Proteins in extracellular vesicle-enriched fractions from plasma of human cancer patients [1-366 of 1830]

Extracellular vesicles were enriched from blood plasma of adult cancer patients by density gradient ultracentrifugation, size exclusion chromatography and ultrafiltration. The protein was precipitated with trichloroacetic acid. It was then redissolved in RIPA buffer right away and snap-frozen, or stored as a pellet and redissolved later in RIPA or Laemmli buffer, before label-free data-independent acquisition mass spectrometry. The cancer types are not specified.

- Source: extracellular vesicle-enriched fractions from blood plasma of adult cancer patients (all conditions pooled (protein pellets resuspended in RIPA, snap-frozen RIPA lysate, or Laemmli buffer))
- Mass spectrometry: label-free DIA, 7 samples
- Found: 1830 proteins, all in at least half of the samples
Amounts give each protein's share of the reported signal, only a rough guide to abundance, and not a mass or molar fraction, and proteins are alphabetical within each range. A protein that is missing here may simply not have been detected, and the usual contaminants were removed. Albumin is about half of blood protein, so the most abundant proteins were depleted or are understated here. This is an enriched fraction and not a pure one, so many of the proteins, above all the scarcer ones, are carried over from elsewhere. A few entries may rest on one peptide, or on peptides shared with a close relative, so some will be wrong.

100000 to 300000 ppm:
- IGHM (Immunoglobulin heavy constant mu)  annotated in: secreted and cell membrane

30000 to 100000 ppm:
- C1QB (Complement C1q subcomponent subunit B)  annotated in: secreted and cell surface
- C1QC (Complement C1q subcomponent subunit C)  annotated in: secreted and cell surface
- HBA1 (Hemoglobin subunit alpha)
- HBB (Hemoglobin subunit beta)
- LGALS3BP (Galectin-3-binding protein)  annotated in: secreted and extracellular space
- TNC (Tenascin)  annotated in: secreted and extracellular space
- VWF (von Willebrand factor)  annotated in: secreted and extracellular space

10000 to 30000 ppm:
- ALB (Albumin)  annotated in: secreted
- APOE (Apolipoprotein E)  annotated in: secreted and extracellular space
- C4BPA (C4b-binding protein alpha chain)  annotated in: secreted
- FGA (Fibrinogen alpha chain)  annotated in: secreted
- IGHG1 (Immunoglobulin heavy constant gamma 1)  annotated in: secreted and cell membrane
- ITGA2B (Integrin alpha-IIb)  annotated in: membrane

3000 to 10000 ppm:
- A2M (Alpha-2-macroglobulin)  annotated in: secreted
- APOA1 (Apolipoprotein A-I)  annotated in: secreted
- C1QA (Complement C1q subcomponent subunit A)  annotated in: secreted and cell surface
- CD9 (CD9 antigen)  annotated in: cell membrane and membrane
- CLU (Clusterin)  annotated in: secreted and cytoplasm
- COL6A3 (Collagen alpha-3(VI) chain)  annotated in: secreted and extracellular space
- COLEC11 (Collectin-11)  annotated in: secreted
- F5 (Coagulation factor V)  annotated in: secreted
- FGB (Fibrinogen beta chain)  annotated in: secreted
- FGG (Fibrinogen gamma chain)  annotated in: secreted
- FN1 (Fibronectin)  annotated in: secreted and extracellular space
- IGHA1 (Immunoglobulin heavy constant alpha 1)  annotated in: secreted and cell membrane
- IGHG2 (Immunoglobulin heavy constant gamma 2)  annotated in: secreted and cell membrane
- IGKC (Immunoglobulin kappa constant)  annotated in: secreted and cell membrane
- IGKV1-5 (Immunoglobulin kappa variable 1-5)  annotated in: secreted and cell membrane
- IGKV3-20 (Immunoglobulin kappa variable 3-20)  annotated in: secreted and cell membrane
- IGKV3D-11/IGKV3-11 (Immunoglobulin kappa variable 3D-11)  annotated in: secreted and cell membrane
- IGLL5 (Immunoglobulin lambda-like polypeptide 5)  annotated in: secreted
- IGLV1-47 (Immunoglobulin lambda variable 1-47)  annotated in: secreted and cell membrane
- ITGB3 (Integrin beta-3)  annotated in: cell membrane and cell projection
- JCHAIN (Immunoglobulin J chain)  annotated in: secreted
- LBP (Lipopolysaccharide-binding protein)  annotated in: secreted and cytoplasmic granule membrane
- MMRN1 (Multimerin-1)  annotated in: secreted
- MSN (Moesin)  annotated in: cell membrane and cytoplasm
- PROS1 (Vitamin K-dependent protein S)  annotated in: secreted
- SLC2A1 (Solute carrier family 2, facilitated glucose transporter member 1)  annotated in: cell membrane and melanosome
- SLC4A1 (Band 3 anion transport protein)  annotated in: cell membrane and basolateral cell membrane
- STOM (Stomatin)  annotated in: cell membrane and cytoplasm
- THBS1 (Thrombospondin-1)  annotated in: secreted and cell surface
- VCAN (Versican core protein)  annotated in: secreted and extracellular space

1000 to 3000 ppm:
- ACTA1 (Actin, alpha skeletal muscle)  annotated in: cytoplasm and cytoskeleton
- ACTBL2 (Beta-actin-like protein 2)  annotated in: cytoplasm and cytoskeleton
- ALDOA (Fructose-bisphosphate aldolase A)  annotated in: cytoplasm and myofibril
- ANPEP (Aminopeptidase N)  annotated in: cell membrane
- APOB (Apolipoprotein B-100)  annotated in: cytoplasm and secreted
- APOL1 (Apolipoprotein L1)  annotated in: secreted
- C1R (Complement C1r subcomponent)  annotated in: secreted and cell surface
- C3 (Complement C3)  annotated in: secreted and cell surface
- C4BPB (C4b-binding protein beta chain)  annotated in: secreted
- C9 (Complement component C9)  annotated in: secreted and target cell membrane
- CA1 (Carbonic anhydrase 1)  annotated in: cytoplasm
- CD36 (Platelet glycoprotein 4)  annotated in: cell membrane and membrane raft
- CD47 (Leukocyte surface antigen CD47)  annotated in: cell membrane
- CD5L (CD5 antigen-like)  annotated in: secreted and cytoplasm
- CFL1 (Cofilin-1)  annotated in: nucleus and cytoplasm
- COL6A1 (Collagen alpha-1(VI) chain)  annotated in: secreted and extracellular space
- COL6A2 (Collagen alpha-2(VI) chain)  annotated in: secreted and extracellular space
- COLEC10 (Collectin-10)  annotated in: secreted and Golgi
- CRP (C-reactive protein)  annotated in: secreted
- FCGBP (IgGFc-binding protein)  annotated in: secreted
- FERMT3 (Fermitin family homolog 3)  annotated in: cell projection and podosome
- FLNA (Filamin-A)  annotated in: cytoplasm and cell cortex
- GAPDH (Glyceraldehyde-3-phosphate dehydrogenase)  annotated in: cytoplasm and cytosol
- GP1BB (Platelet glycoprotein Ib beta chain)  annotated in: membrane
- GSN (Gelsolin)  annotated in: cytoplasm and cytoskeleton
- H4C1 (Histone H4)  annotated in: nucleus and chromosome
- HBD (Hemoglobin subunit delta)
- HLA-A (HLA class I histocompatibility antigen, A alpha chain)  annotated in: cell membrane and endoplasmic reticulum
- HSPG2 (Basement membrane-specific heparan sulfate proteoglycan core protein)  annotated in: secreted and extracellular space
- IGHG3 (Immunoglobulin heavy constant gamma 3)  annotated in: secreted and cell membrane
- IGHV3-7 (Immunoglobulin heavy variable 3-7)  annotated in: secreted and cell membrane
- IGKV2D-24/IGKV2-24 (Probable non-functional immunoglobulin kappa variable 2D-24)  annotated in: secreted and cell membrane
- IGKV3D-15 (Immunoglobulin kappa variable 3D-15)  annotated in: secreted and cell membrane
- IGKV3D-20 (Immunoglobulin kappa variable 3D-20)  annotated in: secreted and cell membrane
- IGLV2-14 (Immunoglobulin lambda variable 2-14)  annotated in: secreted and cell membrane
- IQGAP1 (Ras GTPase-activating-like protein IQGAP1)  annotated in: cell membrane and nucleus
- ITIH1 (Inter-alpha-trypsin inhibitor heavy chain H1)  annotated in: secreted
- ITIH2 (Inter-alpha-trypsin inhibitor heavy chain H2)  annotated in: secreted
- LTBP1 (Latent-transforming growth factor beta-binding protein 1)  annotated in: secreted and extracellular space
- PFN1 (Profilin-1)  annotated in: cytoplasm and cytoskeleton
- PON1 (Serum paraoxonase/arylesterase 1)  annotated in: secreted and extracellular space
- PON3 (Serum paraoxonase/lactonase 3)  annotated in: secreted and extracellular space
- PRDX2 (Peroxiredoxin-2)  annotated in: cytoplasm
- RELN (Reelin)  annotated in: secreted and extracellular space
- RSU1 (Ras suppressor protein 1)
- SDCBP (Syntenin-1)  annotated in: cell junction and focal adhesion
- SERPINA1 (Alpha-1-antitrypsin)  annotated in: secreted and endoplasmic reticulum
- SERPIND1 (Heparin cofactor 2)
- TFRC (Transferrin receptor protein 1)  annotated in: cell membrane and melanosome
- TLN1 (Talin-1)  annotated in: cell projection and ruffle membrane
- VCL (Vinculin)  annotated in: cell membrane and cell junction
- VTN (Vitronectin)  annotated in: secreted and extracellular space
- YWHAZ (14-3-3 protein zeta/delta)  annotated in: cytoplasm and melanosome

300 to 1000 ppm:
- ABI3BP (Target of Nesh-SH3)  annotated in: secreted
- ACAN (Aggrecan core protein)  annotated in: secreted and extracellular space
- ACTB (Actin, cytoplasmic 1)  annotated in: cytoplasm and cytoskeleton
- ADAM10 (Disintegrin and metalloproteinase domain-containing protein 10)  annotated in: cell membrane and Golgi
- AHSG (Alpha-2-HS-glycoprotein)  annotated in: secreted
- AMBP (Protein AMBP)  annotated in: secreted and endoplasmic reticulum
- ANGPTL6 (Angiopoietin-related protein 6)  annotated in: secreted
- ANK1 (Ankyrin-1)  annotated in: cytoplasm and cytoskeleton
- ANXA11 (Annexin A11)  annotated in: cytoplasm and melanosome
- ANXA7 (Annexin A7)
- APOA4 (Apolipoprotein A-IV)  annotated in: secreted
- APOC2 (Apolipoprotein C-II)  annotated in: secreted
- APOC3 (Apolipoprotein C-III)  annotated in: secreted
- APOH (Beta-2-glycoprotein 1)  annotated in: secreted
- ARF3/ARF1 (ADP-ribosylation factor 3)  annotated in: Golgi and cytoplasm
- ARHGDIB (Rho GDP-dissociation inhibitor 2)  annotated in: cytoplasm and cytosol
- B2M (Beta-2-microglobulin)  annotated in: secreted and cell surface
- BCAM (Basal cell adhesion molecule)  annotated in: cell membrane
- BSG (Basigin)  annotated in: melanosome and cell membrane
- C1S (Complement C1s subcomponent)  annotated in: secreted and cell surface
- C5 (Complement C5)  annotated in: secreted and target cell membrane
- C5AR1 (C5a anaphylatoxin chemotactic receptor 1)  annotated in: cell membrane and cytoplasmic vesicle
- CA2 (Carbonic anhydrase 2)  annotated in: cytoplasm and cell membrane
- CAP1 (Adenylyl cyclase-associated protein 1)  annotated in: cell membrane
- CAT (Catalase)  annotated in: peroxisome
- CAVIN2 (Caveolae-associated protein 2)  annotated in: cytoplasm and cytosol
- CD14 (Monocyte differentiation antigen CD14)  annotated in: cell membrane and secreted
- CD37 (Leukocyte antigen CD37)  annotated in: cell membrane
- CD53 (Leukocyte surface antigen CD53)  annotated in: cell membrane and cell junction
- CETP (Cholesteryl ester transfer protein)  annotated in: secreted
- CFH (Complement factor H)  annotated in: secreted
- CFP (Properdin)  annotated in: secreted
- CLIC1 (Chloride intracellular channel protein 1)  annotated in: nucleus and cytoplasm
- COL1A1 (Collagen alpha-1(I) chain)  annotated in: secreted and extracellular space
- COL1A2 (Collagen alpha-2(I) chain)  annotated in: secreted and extracellular space
- EFEMP1 (EGF-containing fibulin-like extracellular matrix protein 1)  annotated in: secreted and extracellular space
- EHD1 (EH domain-containing protein 1)  annotated in: recycling endosome membrane and early endosome membrane
- EHD3 (EH domain-containing protein 3)  annotated in: recycling endosome membrane and cell membrane
- EMILIN1 (EMILIN-1)  annotated in: secreted and extracellular space
- EMILIN2 (EMILIN-2)  annotated in: secreted and extracellular space
- ENO1 (Alpha-enolase)  annotated in: cytoplasm and cell membrane
- EPB41 (Protein 4.1)  annotated in: cytoplasm and cytoskeleton
- EPB42 (Protein 4.2)  annotated in: cell membrane and cytoplasm
- F11R (Junctional adhesion molecule A)  annotated in: cell junction and tight junction
- F13A1 (Coagulation factor XIII A chain)  annotated in: cytoplasm and secreted
- F2 (Prothrombin)  annotated in: secreted and extracellular space
- FABP4 (Fatty acid-binding protein, adipocyte)  annotated in: cytoplasm and nucleus
- FABP5 (Fatty acid-binding protein 5)  annotated in: cytoplasm and nucleus
- FCER1G (High affinity immunoglobulin epsilon receptor subunit gamma)  annotated in: cell membrane
- FCGR2A/FCGR2C (Low affinity immunoglobulin gamma Fc region receptor II-a)  annotated in: cell membrane
- FLOT1 (Flotillin-1)  annotated in: cell membrane and endosome
- FLOT2 (Flotillin-2)  annotated in: cell membrane and membrane
- GDI2 (Rab GDP dissociation inhibitor beta)  annotated in: cytoplasm and membrane
- GLIPR2 (Golgi-associated plant pathogenesis-related protein 1)  annotated in: Golgi
- GNAI2 (Guanine nucleotide-binding protein G(i) subunit alpha-2)  annotated in: cytoplasm and cytoskeleton
- GNAQ (Guanine nucleotide-binding protein G(q) subunit alpha)  annotated in: cell membrane and Golgi
- GP1BA (Platelet glycoprotein Ib alpha chain)  annotated in: membrane
- GP9 (Platelet glycoprotein IX)  annotated in: membrane
- GSTO1 (Glutathione S-transferase omega-1)  annotated in: cytoplasm and cytosol
- HEG1 (Protein HEG homolog 1)  annotated in: cell membrane and cell junction
- HLA-B (HLA class I histocompatibility antigen, B alpha chain)  annotated in: cell membrane and endoplasmic reticulum
- HLA-DRB1 (HLA class II histocompatibility antigen, DRB1 beta chain)  annotated in: cell membrane and endoplasmic reticulum
- HP (Haptoglobin)  annotated in: secreted
- HPR (Haptoglobin-related protein)  annotated in: secreted
- HSP90B1 (Endoplasmin)  annotated in: endoplasmic reticulum and sarcoplasmic reticulum lumen
- HSPA8 (Heat shock cognate 71 kDa protein)  annotated in: cytoplasm and melanosome
- IGHV3-15 (Immunoglobulin heavy variable 3-15)  annotated in: secreted and cell membrane
- IGHV3-64D (Immunoglobulin heavy variable 3-64D)  annotated in: secreted and cell membrane
- IGHV3OR15-7 (Immunoglobulin heavy variable 3/OR15-7 (pseudogene))
- IGHV5-51 (Immunoglobulin heavy variable 5-51)  annotated in: secreted and cell membrane
- IGHV6-1 (Immunoglobulin heavy variable 6-1)  annotated in: secreted and cell membrane
- IGKV1-16 (Immunoglobulin kappa variable 1-16)  annotated in: secreted and cell membrane
- IGKV1-17 (Immunoglobulin kappa variable 1-17)  annotated in: secreted and cell membrane
- IGKV1-6/IGKV1-12/IGKV1-39/… (Immunoglobulin kappa variable 1-6)  annotated in: secreted and cell membrane
- IGKV4-1 (Immunoglobulin kappa variable 4-1)  annotated in: secreted and cell membrane
- IGLV1-40 (Immunoglobulin lambda variable 1-40)  annotated in: secreted and cell membrane
- IGLV1-51 (Immunoglobulin lambda variable 1-51)  annotated in: secreted and cell membrane
- IGLV2-8 (Immunoglobulin lambda variable 2-8)  annotated in: secreted and cell membrane
- IGLV8-61 (Immunoglobulin lambda variable 8-61)  annotated in: secreted and cell membrane
- ITGA2 (Integrin alpha-2)  annotated in: membrane
- ITGA6 (Integrin alpha-6)  annotated in: cell membrane
- ITGB1 (Integrin beta-1)  annotated in: cell membrane and cell projection
- ITGB2 (Integrin beta-2)  annotated in: cell membrane and membrane raft
- ITIH3 (Inter-alpha-trypsin inhibitor heavy chain H3)  annotated in: secreted
- ITIH4 (Inter-alpha-trypsin inhibitor heavy chain H4)  annotated in: secreted
- KNG1 (Kininogen-1)  annotated in: secreted and extracellular space
- LDHA (L-lactate dehydrogenase A chain)  annotated in: cytoplasm
- LDHB (L-lactate dehydrogenase B chain)  annotated in: cytoplasm and mitochondrion
- LPA (Apolipoprotein(a))
- LTF (Lactotransferrin)  annotated in: secreted and cytoplasmic granule
- LYN (Tyrosine-protein kinase Lyn)  annotated in: cell membrane and nucleus
- LYZ (Lysozyme C)  annotated in: secreted
- MASP2 (Mannan-binding lectin serine protease 2)  annotated in: secreted
- MFGE8 (Lactadherin)  annotated in: membrane and secreted
- MPIG6B (Megakaryocyte and platelet inhibitory receptor G6b)  annotated in: endoplasmic reticulum and Golgi
- MUC16 (Mucin-16)  annotated in: cell membrane and secreted
- MYCT1 (Myc target protein 1)  annotated in: nucleus
- MYH9 (Myosin-9)  annotated in: cytoplasm and cytoskeleton
- MYL6 (Myosin light polypeptide 6)
- NT5E (5'-nucleotidase)  annotated in: cell membrane
- PARVB (Beta-parvin)  annotated in: cell junction and focal adhesion
- PDCD6IP (Programmed cell death 6-interacting protein)  annotated in: cytoplasm and cytosol
- PDIA3 (Protein disulfide-isomerase A3)  annotated in: endoplasmic reticulum and melanosome
- PECAM1 (Platelet endothelial cell adhesion molecule)  annotated in: cell membrane and membrane raft
- PIGR (Polymeric immunoglobulin receptor)  annotated in: cell membrane and secreted
- PKM (Pyruvate kinase PKM)  annotated in: cytoplasm and nucleus
- PLG (Plasminogen)  annotated in: secreted
- PLP2 (Proteolipid protein 2)  annotated in: membrane
- PLTP (Phospholipid transfer protein)  annotated in: secreted and nucleus
- PPIA (Peptidyl-prolyl cis-trans isomerase A)  annotated in: cytoplasm and secreted
- PTPN1 (Tyrosine-protein phosphatase non-receptor type 1)  annotated in: endoplasmic reticulum
- PTPRC (Receptor-type tyrosine-protein phosphatase C)  annotated in: cell membrane and membrane raft
- RAB27B (Ras-related protein Rab-27B)  annotated in: membrane and late endosome
- RAB7A (Ras-related protein Rab-7a)  annotated in: cytoplasmic vesicle and phagosome membrane
- RAP1A (Ras-related protein Rap-1A)  annotated in: cell membrane and cytoplasm
- S100A8 (Protein S100-A8)  annotated in: secreted and cytoplasm
- S100A9 (Protein S100-A9)  annotated in: secreted and cytoplasm
- SELPLG (P-selectin glycoprotein ligand 1)  annotated in: membrane
- SERPINA3 (Alpha-1-antichymotrypsin)  annotated in: secreted
- SERPING1 (Plasma protease C1 inhibitor)  annotated in: secreted
- SLC44A2 (Choline transporter-like protein 2)  annotated in: cell membrane and mitochondrion
- SPN (Leukosialin)  annotated in: membrane and cell projection
- SPTA1 (Spectrin alpha chain, erythrocytic 1)  annotated in: cytoplasm and cytoskeleton
- SPTB (Spectrin beta chain, erythrocytic)  annotated in: cytoplasm and cytoskeleton
- SRC (Proto-oncogene tyrosine-protein kinase Src)  annotated in: cell membrane and mitochondrion
- SRI (Sorcin)  annotated in: cytoplasm and sarcoplasmic reticulum membrane
- SSC5D (Soluble scavenger receptor cysteine-rich domain-containing protein SSC5D)  annotated in: secreted and cytoplasm
- STEAP3 (Metalloreductase STEAP3)  annotated in: endosome membrane
- STX7 (Syntaxin-7)  annotated in: early endosome membrane
- STXBP5 (Syntaxin-binding protein 5)  annotated in: cytoplasm and cell membrane
- SVEP1 (Sushi, von Willebrand factor type A, EGF and pentraxin domain-containing protein 1)  annotated in: secreted and nucleus
- SYTL4 (Synaptotagmin-like protein 4)  annotated in: membrane and cell membrane
- TF (Serotransferrin)  annotated in: secreted
- TGFB1 (Transforming growth factor beta-1 proprotein)  annotated in: secreted and extracellular space
- TGFBI (Transforming growth factor-beta-induced protein ig-h3)  annotated in: secreted and extracellular space
- THBS3 (Thrombospondin-3)
- THBS4 (Thrombospondin-4)  annotated in: endoplasmic reticulum and sarcoplasmic reticulum
- TUBA4A (Tubulin alpha-4A chain)  annotated in: cytoplasm and cytoskeleton
- TUBB1 (Tubulin beta-1 chain)  annotated in: cytoplasm and cytoskeleton
- TUBB4B (Tubulin beta-4B chain)  annotated in: cytoplasm and cytoskeleton
- WDR1 (WD repeat-containing protein 1)  annotated in: cytoplasm and cytoskeleton
- YWHAH (14-3-3 protein eta)
- ZYX (Zyxin)  annotated in: cytoplasm and cytoskeleton

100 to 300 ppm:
- A0A0G2JRQ6 (Ig-like domain-containing protein)
- ACTR2 (Actin-related protein 2)  annotated in: cytoplasm and cytoskeleton
- ACTR3 (Actin-related protein 3)  annotated in: cytoplasm and cytoskeleton
- ANXA1 (Annexin A1)  annotated in: nucleus and cytoplasm
- ANXA2 (Annexin A2)  annotated in: secreted and extracellular space
- ANXA3 (Annexin A3)
- ANXA5 (Annexin A5)
- APCS (Serum amyloid P-component)  annotated in: secreted
- APOA5 (Apolipoprotein A-V)  annotated in: secreted and early endosome
- APOC1 (Apolipoprotein C-I)  annotated in: secreted
- ARPC4 (Actin-related protein 2/3 complex subunit 4)  annotated in: cytoplasm and cytoskeleton
- ARRDC1 (Arrestin domain-containing protein 1)  annotated in: cell membrane
- ATP1A1 (Sodium/potassium-transporting ATPase subunit alpha-1)  annotated in: cell membrane and basolateral cell membrane
- ATP5F1A (ATP synthase F(1) complex subunit alpha, mitochondrial)  annotated in: mitochondrion and cell membrane
- ATP5F1B (ATP synthase F(1) complex subunit beta, mitochondrial)  annotated in: mitochondrion
- ATP6AP2 (Renin receptor)  annotated in: endoplasmic reticulum and lysosome
- BIN2 (Bridging integrator 2)  annotated in: cytoplasm and cell projection
- BLVRB (Flavin reductase (NADPH))  annotated in: cytoplasm
- BPIFB1 (BPI fold-containing family B member 1)  annotated in: secreted
- C8B (Complement component C8 beta chain)  annotated in: secreted and target cell membrane
- CA4 (Carbonic anhydrase 4)  annotated in: cell membrane
- CAPN1 (Calpain-1 catalytic subunit)  annotated in: cytoplasm and cell membrane
- CAPZB (F-actin-capping protein subunit beta)  annotated in: cytoplasm and cytoskeleton
- CDC42 (Cell division control protein 42 homolog)  annotated in: cell membrane and cytoplasm
- CLDN5 (Claudin-5)  annotated in: cell junction and tight junction
- CLTC (Clathrin heavy chain 1)  annotated in: cytoplasmic vesicle membrane and membrane
- COL15A1 (Collagen alpha-1(XV) chain)  annotated in: secreted and extracellular space
- COL18A1 (Collagen alpha-1(XVIII) chain)  annotated in: secreted and extracellular space
- CORO1A (Coronin-1A)  annotated in: cytoplasm and cytoskeleton
- CP (Ceruloplasmin)  annotated in: secreted
- CYBRD1 (Plasma membrane ascorbate-dependent reductase CYBRD1)  annotated in: cell membrane and apical cell membrane
- DEFA1/DEFA3 (Neutrophil defensin 1)  annotated in: secreted
- DPP4 (Dipeptidyl peptidase 4)  annotated in: secreted and cell membrane
- EEF1G (Elongation factor 1-gamma)
- ELANE (Neutrophil elastase)  annotated in: cytoplasmic vesicle and phagosome
- EZR (Ezrin)  annotated in: apical cell membrane and cell projection
- F8 (Coagulation factor VIII)  annotated in: secreted and extracellular space
- FBLN1 (Fibulin-1)  annotated in: secreted and extracellular space
- FBLN5 (Fibulin-5)  annotated in: secreted and extracellular space
- FKBP1A (Peptidyl-prolyl cis-trans isomerase FKBP1A)  annotated in: cytoplasm and cytosol
- GET3 (ATPase GET3)  annotated in: cytoplasm and endoplasmic reticulum
- GNAI3 (Guanine nucleotide-binding protein G(i) subunit alpha-3)  annotated in: cytoplasm and cell membrane
- GNAS (Guanine nucleotide-binding protein G(s) subunit alpha isoforms XLas)  annotated in: cell membrane and apical cell membrane
- GNB1 (Guanine nucleotide-binding protein G(I)/G(S)/G(T) subunit beta-1)
- GP5 (Platelet glycoprotein V)  annotated in: membrane
- GPI (Glucose-6-phosphate isomerase)  annotated in: cytoplasm and secreted
- GPLD1 (Phosphatidylinositol-glycan-specific phospholipase D)  annotated in: secreted
- GPRC5C (G-protein coupled receptor family C group 5 member C)  annotated in: cell membrane and cytoplasmic vesicle membrane
- HPRT1 (Hypoxanthine-guanine phosphoribosyltransferase)  annotated in: cytoplasm
- HPX (Hemopexin)  annotated in: secreted
- HRG (Histidine-rich glycoprotein)  annotated in: secreted
- HSP90AA1 (Heat shock protein HSP 90-alpha)  annotated in: nucleus and cytoplasm
- HSPA1A/HSPA1B (Heat shock 70 kDa protein 1A)  annotated in: cytoplasm and nucleus
- HSPB1 (Heat shock protein beta-1)  annotated in: cytoplasm and nucleus
- HSPD1 (60 kDa heat shock protein, mitochondrial)  annotated in: mitochondrion
- ICAM2 (Intercellular adhesion molecule 2)  annotated in: membrane and cell projection
- ICAM3 (Intercellular adhesion molecule 3)  annotated in: membrane
- IGHV3-38 (Probable non-functional immunoglobulin heavy variable 3-38)  annotated in: secreted and cell membrane
- IGHV3-49 (Immunoglobulin heavy variable 3-49)  annotated in: secreted and cell membrane
- IGHV3-72 (Immunoglobulin heavy variable 3-72)  annotated in: secreted and cell membrane
- IGHV3OR16-12 (Immunoglobulin heavy variable 3/OR16-12 (non-functional))
- IGLV2-11 (Immunoglobulin lambda variable 2-11)  annotated in: secreted and cell membrane
- IGLV3-10 (Immunoglobulin lambda variable 3-10)  annotated in: secreted and cell membrane
- IGLV4-69 (Immunoglobulin lambda variable 4-69)  annotated in: secreted and cell membrane
- ILK (Scaffold protein ILK)  annotated in: cell junction and focal adhesion
- ITGA4 (Integrin alpha-4)  annotated in: membrane
- ITGAM (Integrin alpha-M)  annotated in: cell membrane and membrane raft
- KPNB1 (Importin subunit beta-1)  annotated in: cytoplasm and nucleus
- LCP1 (Plastin-2)  annotated in: cytoplasm and cytoskeleton
- LGALSL (Galectin-related protein)
- LIMS1 (LIM and senescent cell antigen-like-containing domain protein 1)  annotated in: cell junction and focal adhesion
- LTB4R (Leukotriene B4 receptor 1)  annotated in: cell membrane
- MASP1 (Mannan-binding lectin serine protease 1)  annotated in: secreted
- MPO (Myeloperoxidase)  annotated in: lysosome
- MYL12B/MYL12A (Myosin regulatory light chain 12B)
- NHERF1 (Na(+)/H(+) exchange regulatory cofactor NHE-RF1)  annotated in: cytoplasm and apical cell membrane
- NID1 (Nidogen-1)  annotated in: secreted and extracellular space
- OLA1 (Obg-like ATPase 1)  annotated in: cytoplasm and nucleus
- OLFM4 (Olfactomedin-4)  annotated in: secreted and extracellular space
- ORM2 (Alpha-1-acid glycoprotein 2)  annotated in: secreted
- PDLIM1 (PDZ and LIM domain protein 1)  annotated in: cytoplasm and cytoskeleton
- PEBP1 (Phosphatidylethanolamine-binding protein 1)  annotated in: cytoplasm
- PGD (6-phosphogluconate dehydrogenase, decarboxylating)  annotated in: cytoplasm
- PLSCR3 (Phospholipid scramblase 3)  annotated in: mitochondrion and nucleus
- PLVAP (Plasmalemma vesicle-associated protein)  annotated in: cell membrane and membrane
- PODXL (Podocalyxin)  annotated in: apical cell membrane and cell projection
- PRDX1 (Peroxiredoxin-1)  annotated in: cytoplasm and melanosome
- PRG4 (Proteoglycan 4)  annotated in: secreted
- PSMA1 (Proteasome subunit alpha type-1)  annotated in: cytoplasm and nucleus
- PSMA4 (Proteasome subunit alpha type-4)  annotated in: cytoplasm and nucleus
- PTPRJ (Receptor-type tyrosine-protein phosphatase eta)  annotated in: cell membrane and cell projection
- PTX3 (Pentraxin-related protein PTX3)  annotated in: secreted
- QSOX1 (Sulfhydryl oxidase 1)  annotated in: Golgi and secreted
- RAB11B (Ras-related protein Rab-11B)  annotated in: recycling endosome membrane and cytoplasmic vesicle
- RAB5C (Ras-related protein Rab-5C)  annotated in: cell membrane and early endosome membrane
- RAC1 (Ras-related C3 botulinum toxin substrate 1)  annotated in: cell membrane and melanosome
- RAC2 (Ras-related C3 botulinum toxin substrate 2)  annotated in: cytoplasm
- RALB (Ras-related protein Ral-B)  annotated in: cell membrane and midbody
- RDX (Radixin)  annotated in: cell membrane and cytoplasm
- RHAG (Ammonium transporter Rh type A)  annotated in: membrane
- RHOG (Rho-related GTP-binding protein RhoG)  annotated in: cell membrane
- SAA4 (Serum amyloid A-4 protein)  annotated in: secreted
- SELENOP (Selenoprotein P)  annotated in: secreted
- SELL (L-selectin)  annotated in: cell membrane
- SERPINB1 (Leukocyte elastase inhibitor)  annotated in: secreted and cytoplasm
- SERPINF2 (Alpha-2-antiplasmin)  annotated in: secreted
- SH3BGRL3 (SH3 domain-binding glutamic acid-rich-like protein 3)  annotated in: cytoplasm and cytosol
- SHBG (Sex hormone-binding globulin)  annotated in: secreted
- SLC29A1 (Equilibrative nucleoside transporter 1)  annotated in: basolateral cell membrane and apical cell membrane
- STIP1 (Stress-induced-phosphoprotein 1)  annotated in: cytoplasm and nucleus
- STX11 (Syntaxin-11)  annotated in: membrane and Golgi
- STXBP2 (Syntaxin-binding protein 2)
- TADA2B (Transcriptional adapter 2-beta)  annotated in: nucleus
- TAGLN2 (Transgelin-2)
- TALDO1 (Transaldolase)  annotated in: nucleus and cytoplasm
- TMEM9 (Proton-transporting V-type ATPase complex assembly regulator TMEM9)  annotated in: lysosome and late endosome membrane
- TPI1 (Triosephosphate isomerase)  annotated in: cytoplasm
- TPM4 (Tropomyosin alpha-4 chain)  annotated in: cytoplasm and cytoskeleton
- TTYH3 (Protein tweety homolog 3)  annotated in: cell membrane
- TUBB (Tubulin beta chain)  annotated in: cytoplasm and cytoskeleton
- TXN (Thioredoxin)  annotated in: nucleus and cytoplasm
- UNC13D (Protein unc-13 homolog D)  annotated in: cytoplasm and membrane
- VASP (Vasodilator-stimulated phosphoprotein)  annotated in: cytoplasm and cytoskeleton
- VCP (Transitional endoplasmic reticulum ATPase)  annotated in: cytoplasm and cytosol
- YWHAE (14-3-3 protein epsilon)  annotated in: nucleus and cytoplasm
- YWHAG (14-3-3 protein gamma)  annotated in: cytoplasm and cytosol

Immunoglobulins, C1q subunits, fibrinogen chains and von Willebrand factor dominate, as expected for plasma vesicle preparations. Platelet proteins (integrin alpha-IIb and beta-3, multimerin-1, coagulation factor V) and red cell proteins (hemoglobin chains, band 3, stomatin) are also prominent. The acute-phase proteins C-reactive protein and lipopolysaccharide-binding protein are detected, which may reflect inflammation in these patients. Values are shares of total protein intensity, not absolute amounts. Each patient's vesicle protein was divided into three portions for the three buffer conditions, so the samples come from only a few patients.